## CELE_F02H6.2 DUF4200 domain-containing protein, Caenorhabditis elegans [G5EFJ5]

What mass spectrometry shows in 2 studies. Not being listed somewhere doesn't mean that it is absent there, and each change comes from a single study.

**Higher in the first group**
UV-B (60 mJ/cm2, 6 h) vs mock treatment — whole L1 larvae of Caenorhabditis elegans lin-52(n771) mutants — 1.7x (n=5)

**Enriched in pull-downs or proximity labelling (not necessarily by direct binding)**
Sip1 pull-down vs pre-immune serum control, at 37 °C — antiserum co-immunoprecipitations from lysate of mixed-stage Caenorhabditis elegans worms — quantified only in Sip1 37 °C (n=3)
Hsp16.2 pull-down vs pre-immune serum control, at 37 °C — antiserum co-immunoprecipitations from lysate of mixed-stage Caenorhabditis elegans worms — quantified only in Hsp16.2 37 °C (n=3)